**fabD Malonyl CoA-acyl carrier protein transacylase, Bacillus subtilis**

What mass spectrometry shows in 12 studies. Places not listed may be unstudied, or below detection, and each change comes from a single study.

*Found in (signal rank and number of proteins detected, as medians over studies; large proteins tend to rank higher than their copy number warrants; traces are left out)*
spores and germinating cells [rank 260 of 1500 (1 study)]
cultured cells [rank 340 of 1700 (7 studies, 150 to 830)]
pellicle biofilm [rank 450 of 2500 (1 study)]
spores [rank 440 of 1300 (1 study)]

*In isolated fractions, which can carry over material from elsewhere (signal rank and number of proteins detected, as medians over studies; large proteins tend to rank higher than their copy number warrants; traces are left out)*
cultured cells, soluble fraction [rank 280 of 1700 (1 study)]
cultured cells, cytosol [rank 260 of 930 (2 studies, 220 to 310)]

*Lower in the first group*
Bacillus subtilis PY79 wild-type cells | 3% ethanol (60 min) vs untreated | 1.8-fold (n=3)
Bacillus subtilis PY79 cells with clean deletion of rsbRA-rsbS and all other stressosome components | 3% ethanol (60 min) vs untreated, in stressosome deletion strain | 1.8-fold (n=3)
Bacillus subtilis PY79 cells with stop codons in rsbRA and rsbS and deletion of other stressosome components | 3% ethanol (60 min) vs untreated, in rsbRA/rsbS stop-codon strain | 1.7-fold (n=3)
Bacillus subtilis 168 cells grown in LB | transition phase vs late exponential phase, ymcA deletion | 1.6-fold (n=4)
pellicle biofilm of Bacillus subtilis NCIB 3610 | 20 h vs 8 h of biofilm growth | 2.5-fold (n=3)
pellicle biofilm of Bacillus subtilis NCIB 3610 | 32 h vs 8 h of biofilm growth | 2.9-fold (n=3)